**Hcn1, Potassium/sodium hyperpolarization-activated cyclic nucleotide-gated channel 1 in Rattus norvegicus**

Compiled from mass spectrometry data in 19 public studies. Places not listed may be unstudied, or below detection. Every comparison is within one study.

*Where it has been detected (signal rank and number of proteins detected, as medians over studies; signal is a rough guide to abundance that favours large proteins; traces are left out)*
- lateral septum: rank 960 of 3800 (1 study)
- brain: rank 1500 of 6100 (2 studies, 610 to 2300)
- cerebellar white matter: rank 1800 of 4900 (1 study)
- cerebral cortex: rank 1700 of 3900 (1 study)
- cerebellum molecular layer: rank 2100 of 5100 (1 study)
- hippocampus: rank 2300 of 5200 (6 studies, 800 to 3800)
- neocortex: rank 2000 of 3300 (1 study)
- frontal cortex: rank 2700 of 5800 (2 studies, 2200 to 3200)
- medial amygdala: rank 2400 of 4500 (1 study)
- spinal cord: rank 3000 of 6700 (2 studies, 1900 to 4000)
- trigeminal ganglion: rank 2700 of 4800 (1 study)

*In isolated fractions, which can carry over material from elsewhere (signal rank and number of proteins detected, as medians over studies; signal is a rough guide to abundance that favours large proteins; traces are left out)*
- hippocampus, synaptoneurosomes: rank 700 of 3800 (1 study)